## CL 34:3_36:3

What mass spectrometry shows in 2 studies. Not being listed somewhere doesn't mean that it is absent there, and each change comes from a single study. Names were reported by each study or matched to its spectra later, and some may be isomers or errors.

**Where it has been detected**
• brain (Mus musculus) — 2 studies
• ear skin (Mus musculus) — 1 study
• kidney (Mus musculus) — 1 study
• skeletal muscle (Mus musculus) — 1 study
• small intestine (Mus musculus) — 1 study
• testis (Mus musculus) — 1 study
• liver (Mus musculus) — 1 study